Title: fhs (Formate--tetrahydrofolate ligase), Streptococcus pneumoniae [C1CR74]

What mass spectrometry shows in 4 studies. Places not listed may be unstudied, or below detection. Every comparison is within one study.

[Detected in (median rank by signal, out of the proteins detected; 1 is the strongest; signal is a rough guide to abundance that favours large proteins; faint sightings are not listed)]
- cultured cells | #270 of 1100 (4 studies, 80 to 500)

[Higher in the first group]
- RPMI with glucose vs serum — cultures of Streptococcus pneumoniae strain 180-15 — 4.2× (n=6)
- RPMI with galactose vs serum — cultures of Streptococcus pneumoniae strain 180-15 — 4.1× (n=6)
- RPMI with galactose vs serum — cultures of Streptococcus pneumoniae strain 180-2 — 3.9× (n=6)